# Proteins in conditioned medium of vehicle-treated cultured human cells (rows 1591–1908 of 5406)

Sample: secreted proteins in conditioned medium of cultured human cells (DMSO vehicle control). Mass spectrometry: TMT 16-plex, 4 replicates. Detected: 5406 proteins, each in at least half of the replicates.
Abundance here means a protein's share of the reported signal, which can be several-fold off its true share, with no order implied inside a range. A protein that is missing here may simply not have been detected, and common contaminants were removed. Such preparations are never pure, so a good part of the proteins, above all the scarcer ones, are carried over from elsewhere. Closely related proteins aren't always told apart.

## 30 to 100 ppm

| gene | accession | usual location |
| --- | --- | --- |
| ABCD3 | P28288 | peroxisome |
| ABCF1 | Q8NE71 | cytoplasm and nucleus |
| ABHD12 | Q8N2K0 | endoplasmic reticulum |
| ACOT9 | Q9Y305 | mitochondrion |
| ACP2 | P11117 | lysosome |
| ADGRL2 | O95490 | postsynaptic cell membrane |
| AFDN | P55196 | cell junction and adherens junction |
| AGO2 | Q9UKV8 | cytoplasm and p-body |
| AKNA | Q7Z591 | cytoplasm and cytoskeleton |
| ALDH1B1 | P30837 | mitochondrion |
| ALDH3A2 | P51648 | microsome membrane and endoplasmic reticulum |
| ALG2 | Q9H553 | endoplasmic reticulum |
| ANG | P03950 | secreted and nucleus |
| AP3D1 | O14617 | cytoplasm and Golgi |
| AP3S1 | Q92572 | Golgi and cytoplasmic vesicle membrane |
| APOE | P02649 | secreted and extracellular space |
| ARFGAP2 | Q8N6H7 | cytoplasm and Golgi |
| ARL8B | Q9NVJ2 | late endosome membrane and lysosome |
| ARPC3 | O15145 | cytoplasm and cytoskeleton |
| ARPC5L | Q9BPX5 | cytoplasm and cytoskeleton |
| BCLAF1 | Q9NYF8 | cytoplasm and nucleus |
| BLVRB | P30043 | cytoplasm |
| CA13 | Q8N1Q1 |  |
| CALCOCO2 | Q13137 | cytoplasm and perinuclear region |
| CALD1 | Q05682 | cytoplasm and cytoskeleton |
| CBR3 | O75828 | cytoplasm |
| CBX1 | P83916 | nucleus |
| CBX5 | P45973 | nucleus and chromosome |
| CC2D1A | Q6P1N0 | cytoplasm and nucleus |
| CC2D1B | Q5T0F9 | nucleus |
| CCAR1 | Q8IX12 | cytoplasm and perinuclear region |
| CCDC6 | Q16204 | cytoplasm and cytoskeleton |
| CDA | P32320 |  |
| CDC5L | Q99459 | nucleus and cytoplasm |
| CDK11B | P21127 | cytoplasm and nucleus |
| CDK12 | Q9NYV4 | nucleus |
| CDK13 | Q14004 | nucleus |
| CDK5RAP3 | Q96JB5 | endoplasmic reticulum and cytoplasm |
| CHAMP1 | Q96JM3 | nucleus and chromosome |
| CHMP1A | Q9HD42 | cytoplasm and endosome membrane |
| CHMP1B | Q7LBR1 | cytoplasm and cytosol |
| CHP1 | Q99653 | nucleus and cytoplasm |
| CHSY3 | Q70JA7 | Golgi |
| CIAO1 | O76071 | cytoplasm |
| CIAPIN1 | Q6FI81 | cytoplasm and nucleus |
| CIRBP | Q14011 | nucleus and nucleoplasm |
| CLPX | O76031 | mitochondrion |
| CMAS | Q8NFW8 | nucleus |
| CNPY2 | Q9Y2B0 | endoplasmic reticulum |
| COL4A5 | P29400 | secreted and extracellular space |
| COPG2 | Q9UBF2 | cytoplasm and cytosol |
| COPS3 | Q9UNS2 | cytoplasm and nucleus |
| COX5B | P10606 | mitochondrion |
| CPNE3 | O75131 | nucleus and cytoplasm |
| CPPED1 | Q9BRF8 | cytoplasm |
| CPT2 | P23786 | mitochondrion |
| CSNK1A1 | P48729 | cytoplasm and cytoskeleton |
| CSNK1D | P48730 | cytoplasm and nucleus |
| CSNK2B | P67870 | nucleus |
| CTNNB1 | P35222 | cytoplasm and nucleus |
| CTPS1 | P17812 | cytoplasm and cytosol |
| CYFIP1 | Q7L576 | cytoplasm and perinuclear region |
| CZIB | Q9NWV4 |  |
| DCPS | Q96C86 | cytoplasm and nucleus |
| DCTN4 | Q9UJW0 | cytoplasm and cytoskeleton |
| DDR1 | Q08345 | cell membrane and secreted |
| DDRGK1 | Q96HY6 | endoplasmic reticulum |
| DHCR7 | Q9UBM7 | endoplasmic reticulum |
| DHX16 | O60231 | nucleus and nucleoplasm |
| DIS3 | Q9Y2L1 | cytoplasm and nucleus |
| DLG1 | Q12959 | cell membrane and basolateral cell membrane |
| DNAJA1 | P31689 | membrane and cytoplasm |
| DNAJC9 | Q8WXX5 | nucleus and cytoplasm |
| DNMBP | Q6XZF7 | cytoplasm and Golgi |
| DRG1 | Q9Y295 | nucleus and cytoplasm |
| DYNLL2 | Q96FJ2 | cytoplasm and cytoskeleton |
| EDF1 | O60869 | cytoplasm and nucleus |
| EHD4 | Q9H223 | early endosome membrane and recycling endosome membrane |
| EIF2B1 | Q14232 | cytoplasm and cytosol |
| EIF4E | P06730 | cytoplasm and p-body |
| ELOC | Q15369 | nucleus |
| EMC8 | O43402 | endoplasmic reticulum |
| EML2 | O95834 | cytoplasm and cytoskeleton |
| ENPP4 | Q9Y6X5 | cell membrane |
| EPS15L1 | Q9UBC2 | cell membrane and nucleus |
| ERH | P84090 | nucleus |
| EXOSC7 | Q15024 | nucleus and nucleolus |
| FAF2 | Q96CS3 | cytoplasm and lipid droplet |
| FAM20B | O75063 | Golgi |
| FAT4 | Q6V0I7 | membrane |
| FDXR | P22570 | mitochondrion |
| FKBP5 | Q13451 | cytoplasm and nucleus |
| FKBP8 | Q14318 | mitochondrion |
| FLOT1 | O75955 | cell membrane and endosome |
| FOXK1 | P85037 | nucleus and cytoplasm |
| FSTL3 | O95633 | secreted and nucleus |
| FXR2 | P51116 | cytoplasm and cytoplasmic ribonucleoprotein granule |
| G3BP2 | Q9UN86 | cytoplasm and stress granule |
| GABARAPL1 | Q9H0R8 | cytoplasmic vesicle and autophagosome |
| GABARAPL2 | P60520 | cytoplasmic vesicle and autophagosome |
| GALNT4 | Q8N4A0 | Golgi |
| GCNT2 | Q8N0V5 | Golgi |
| GIPC1 | O14908 | cytoplasm and membrane |
| GMDS | O60547 |  |
| GNA11 | P29992 | cell membrane and cytoplasm |
| GNA13 | Q14344 | cell membrane and melanosome |
| GNPDA2 | Q8TDQ7 | cytoplasm |
| GSTK1 | Q9Y2Q3 | peroxisome |
| HIBADH | P31937 | mitochondrion |
| HMGB1 | P09429 | nucleus and chromosome |
| HMGN3 | Q15651 | nucleus |
| HNRNPUL1 | Q9BUJ2 | nucleus |
| HSD17B12 | Q53GQ0 | endoplasmic reticulum |
| HSDL2 | Q6YN16 | peroxisome and mitochondrion |
| HUWE1 | Q7Z6Z7 | cytoplasm and nucleus |
| HYPK | Q9NX55 | nucleus and cytoplasm |
| IAH1 | Q2TAA2 |  |
| IDH3A | P50213 | mitochondrion |
| IDS | P22304 | lysosome |
| IGF2 | P01344 | secreted |
| IGFBPL1 | Q8WX77 | secreted |
| INF2 | Q27J81 | cytoplasm and perinuclear region |
| IPO4 | Q8TEX9 | cytoplasm and nucleus |
| KIF23 | Q02241 | nucleus and cytoplasm |
| KIF2A | O00139 | cytoplasm and cytoskeleton |
| KLC2 | Q9H0B6 | cytoplasm and cytoskeleton |
| KLC4 | Q9NSK0 | cytoplasm and cytoskeleton |
| KPNA4 | O00629 | cytoplasm and nucleus |
| KRR1 | Q13601 | nucleus and nucleolus |
| LARP1 | Q6PKG0 | cytoplasm and cytoplasmic granule |
| LBR | Q14739 | nucleus and endoplasmic reticulum |
| LCN2 | P80188 | secreted and cytoplasmic granule lumen |
| LFNG | Q8NES3 | Golgi |
| LOX | P28300 | secreted and extracellular space |
| LRP10 | Q7Z4F1 | membrane and coated pit |
| LSG1 | Q9H089 | cytoplasm and endoplasmic reticulum |
| LSM7 | Q9UK45 | nucleus |
| LUC7L | Q9NQ29 |  |
| LUC7L3 | O95232 | nucleus |
| LUZP1 | Q86V48 | cytoplasm and cytoskeleton |
| LYAR | Q9NX58 | nucleus and nucleolus |
| LYN | P07948 | cell membrane and nucleus |
| LYPLA2 | O95372 | cytoplasm |
| LYZ | P61626 | secreted |
| MACROH2A1 | O75367 | nucleus and chromosome |
| MAPK12 | P53778 | cytoplasm and nucleus |
| MAPK9 | P45984 | cytoplasm and nucleus |
| MAPKAPK3 | Q16644 | nucleus and cytoplasm |
| MIA2 | Q96PC5 | endoplasmic reticulum |
| MIEN1 | Q9BRT3 | cytoplasm and cytosol |
| MILR1 | Q7Z6M3 | cell membrane |
| MOB4 | Q9Y3A3 | cytoplasm and perinuclear region |
| MORF4L2 | Q15014 | nucleus |
| MRC2 | Q9UBG0 | membrane |
| MSH2 | P43246 | nucleus and chromosome |
| MT-CO2 | P00403 | mitochondrion |
| MTA2 | O94776 | nucleus |
| NCOA5 | Q9HCD5 | nucleus |
| NDUFA4 | O00483 | mitochondrion |
| NMI | Q13287 | cytoplasm and nucleus |
| NMT1 | P30419 | cytoplasm and cytosol |
| NOL11 | Q9H8H0 | nucleus and nucleolus |
| NRP2 | O60462 | membrane and secreted |
| NSRP1 | Q9H0G5 | nucleus |
| NT5C2 | P49902 | cytoplasm and cytosol |
| NUDT9 | Q9BW91 | mitochondrion |
| NUP107 | P57740 | nucleus and nuclear pore complex |
| NUP133 | Q8WUM0 | nucleus and nuclear pore complex |
| NUP155 | O75694 | nucleus and nuclear pore complex |
| OXCT1 | P55809 | mitochondrion |
| PABPC1L2A | Q5JQF8 |  |
| PABPN1 | Q86U42 | nucleus and cytoplasm |
| PAPSS2 | O95340 |  |
| PDAP1 | Q13442 |  |
| PDHB | P11177 | mitochondrion |
| PDS5A | Q29RF7 | nucleus |
| PDS5B | Q9NTI5 | nucleus |
| PFDN6 | O15212 |  |
| PGM3 | O95394 |  |
| PHF5A | Q7RTV0 | nucleus |
| PICALM | Q13492 | cell membrane and membrane |
| PLCB3 | Q01970 | cytoplasm and membrane |
| PMPCB | O75439 | mitochondrion |
| PODXL | O00592 | apical cell membrane and cell projection |
| POFUT1 | Q9H488 | endoplasmic reticulum |
| POLD1 | P28340 | nucleus |
| POLD2 | P49005 | nucleus |
| POLR2B | P30876 | nucleus |
| POLR2H | P52434 | nucleus and nucleolus |
| PPCS | Q9HAB8 |  |
| PPIE | Q9UNP9 | nucleus |
| PPM1F | P49593 |  |
| PPP2R1B | P30154 |  |
| PPP4C | P60510 | cytoplasm and nucleus |
| PRKCA | P17252 | cytoplasm and cell membrane |
| PRPSAP2 | O60256 |  |
| PRTFDC1 | Q9NRG1 |  |
| PSMD10 | O75832 | cytoplasm and nucleus |
| PSMD14 | O00487 |  |
| PSMD8 | P48556 |  |
| PTCD3 | Q96EY7 | mitochondrion |
| PTPRJ | Q12913 | cell membrane and cell projection |
| PTPRM | P28827 | cell membrane |
| PTTG1IP | P53801 | membrane and cytoplasm |
| PXN | P49023 | cytoplasm and cytoskeleton |
| RAB18 | Q9NP72 | endoplasmic reticulum and Golgi |
| RAB27A | P51159 | membrane and melanosome |
| RAB43 | Q86YS6 | cytoplasmic vesicle and phagosome |
| RABGGTA | Q92696 |  |
| RABL3 | Q5HYI8 |  |
| RANBP1 | P43487 |  |
| RBM39 | Q14498 | nucleus |
| RBX1 | P62877 | cytoplasm and nucleus |
| RELA | Q04206 | nucleus and cytoplasm |
| REXO2 | Q9Y3B8 | mitochondrion and cytoplasm |
| RFTN1 | Q14699 | cell membrane and cytoplasm |
| RHOG | P84095 | cell membrane |
| RO60 | P10155 | cytoplasm |
| ROCK1 | Q13464 | cytoplasm and cytoskeleton |
| RP2 | O75695 | cell membrane and cell projection |
| RPL10 | P27635 | cytoplasm |
| RPL15 | P61313 | cytoplasm |
| RPL19 | P84098 | cytoplasm |
| RPL27 | P61353 | cytoplasm and cytosol |
| RPL32 | P62910 | cytoplasm |
| RPL34 | P49207 | cytoplasm and cytosol |
| RPL37A | P61513 | cytoplasm |
| RPL38 | P63173 | cytoplasm |
| RPS14 | P62263 | cytoplasm and nucleus |
| RPS17 | P08708 | cytoplasm and nucleus |
| RRAS | P10301 | cell membrane |
| RRM2 | P31350 | cytoplasm and nucleus |
| RSL1D1 | O76021 | nucleus and nucleolus |
| RTN4 | Q9NQC3 | endoplasmic reticulum and cell membrane |
| RTRAF | Q9Y224 | nucleus and cytoplasm |
| RUFY1 | Q96T51 | early endosome membrane |
| SAMM50 | Q9Y512 | mitochondrion and cytoplasm |
| SARNP | P82979 | nucleus |
| SART3 | Q15020 | nucleus and nucleoplasm |
| SCFD1 | Q8WVM8 | cytoplasm and endoplasmic reticulum |
| SCRIB | Q14160 | cell membrane and cell junction |
| SDC1 | P18827 | membrane and secreted |
| SDHB | P21912 | mitochondrion |
| SEC11A | P67812 | endoplasmic reticulum |
| SEC24D | O94855 | cytoplasmic vesicle and copii-coated vesicle membrane |
| SEPTIN8 | Q92599 | cytoplasm and cytoskeleton |
| SERPINF1 | P36955 | secreted and melanosome |
| SET | Q01105 | cytoplasm and cytosol |
| SF1 | Q15637 | nucleus |
| SF3B4 | Q15427 | nucleus |
| SH3GL1 | Q99961 | cytoplasm and early endosome membrane |
| SH3KBP1 | Q96B97 | cytoplasm and cytoskeleton |
| SIAE | Q9HAT2 | lysosome and cytoplasm |
| SLC25A12 | O75746 | mitochondrion |
| SLC25A22 | Q9H936 | mitochondrion |
| SLC34A3 | Q8N130 | apical cell membrane |
| SLC39A10 | Q9ULF5 | cell membrane and apical cell membrane |
| SLC7A5 | Q01650 | apical cell membrane and cell membrane |
| SLITRK1 | Q96PX8 | membrane and secreted |
| SMARCC1 | Q92922 | nucleus and cytoplasm |
| SMC4 | Q9NTJ3 | nucleus and cytoplasm |
| SMCHD1 | A6NHR9 | chromosome |
| SMPD1 | P17405 | lysosome and lipid droplet |
| SPCS2 | Q15005 | endoplasmic reticulum |
| SPTLC1 | O15269 | endoplasmic reticulum |
| SQSTM1 | Q13501 | cytoplasmic vesicle and autophagosome |
| SRGAP2 | O75044 | cell membrane and cell projection |
| SRRT | Q9BXP5 | nucleus and nucleoplasm |
| SRSF10 | O75494 | nucleus and cytoplasm |
| SRSF9 | Q13242 | nucleus |
| STAT1 | P42224 | cytoplasm and nucleus |
| STAU1 | O95793 | cytoplasm and rough endoplasmic reticulum |
| SUPT5H | O00267 | nucleus |
| SURF4 | O15260 | endoplasmic reticulum and Golgi |
| TBCC | Q15814 | cytoplasm |
| TBL1XR1 | Q9BZK7 | nucleus |
| TCERG1 | O14776 | nucleus |
| TCN2 | P20062 | secreted |
| TENM3 | Q9P273 | cell membrane and cell projection |
| TIMM50 | Q3ZCQ8 | mitochondrion and nucleus |
| TMED4 | Q7Z7H5 | endoplasmic reticulum |
| TMED7 | Q9Y3B3 | endoplasmic reticulum and Golgi |
| TMEM106B | Q9NUM4 | late endosome membrane and lysosome |
| TMEM11 | P17152 | mitochondrion |
| TMX3 | Q96JJ7 | endoplasmic reticulum |
| TOLLIP | Q9H0E2 | cytoplasm and endosome |
| TOMM5 | Q8N4H5 | mitochondrion |
| TPBG | Q13641 | cell membrane |
| TRIM24 | O15164 | nucleus and cytoplasm |
| TRIM33 | Q9UPN9 | nucleus |
| TRMT6 | Q9UJA5 | nucleus |
| TSFM | P43897 | mitochondrion |
| TTC1 | Q99614 |  |
| TTLL12 | Q14166 | cytoplasm and midbody |
| TXNRD2 | Q9NNW7 | mitochondrion |
| UBAP2L | Q14157 | nucleus and chromosome |
| UBE2D2 | P62837 |  |
| UBE2J1 | Q9Y385 | endoplasmic reticulum |
| UBE2Z | Q9H832 | cytoplasm and nucleus |
| UBR4 | Q5T4S7 | cytoplasm and cytoskeleton |
| UBR7 | Q8N806 |  |
| UBXN1 | Q04323 | cytoplasm |
| UBXN4 | Q92575 | endoplasmic reticulum and nucleus |
| UGGT2 | Q9NYU1 | endoplasmic reticulum |
| UNC45A | Q9H3U1 | cytoplasm and perinuclear region |
| UQCRC1 | P31930 | mitochondrion |
| UQCRC2 | P22695 | mitochondrion |
| UQCRFS1 | P47985 | mitochondrion |
| USP39 | Q53GS9 | nucleus |
| USP7 | Q93009 | nucleus and cytoplasm |
| USP9X | Q93008 | cytoplasm and cytosol |
| VAMP7 | P51809 | cytoplasmic vesicle and secretory vesicle membrane |
| WDR48 | Q8TAF3 | nucleus and cytoplasm |
| WFS1 | O76024 | endoplasmic reticulum and cytoplasmic vesicle |
| XAB2 | Q9HCS7 | nucleus |
| XPO7 | Q9UIA9 | cytoplasm and nucleus |
| YARS2 | Q9Y2Z4 | mitochondrion |
| ZFYVE19 | Q96K21 | cytoplasm and cytoskeleton |